Chlorocebus sabaeus CS – Citrate synthase

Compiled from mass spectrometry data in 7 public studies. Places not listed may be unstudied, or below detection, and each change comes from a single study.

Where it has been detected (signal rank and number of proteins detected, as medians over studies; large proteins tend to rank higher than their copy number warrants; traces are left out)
  COS-7 cells  #140 of 7900 (1 study)
  Vero E6 cells (Chlorocebus sabaeus with Severe acute respiratory syndrome coronavirus 2)  #210 of 2900 (6 studies, 110 to 920)
  Vero E6 cells  #960 of 5100 (2 studies, 330 to 1600)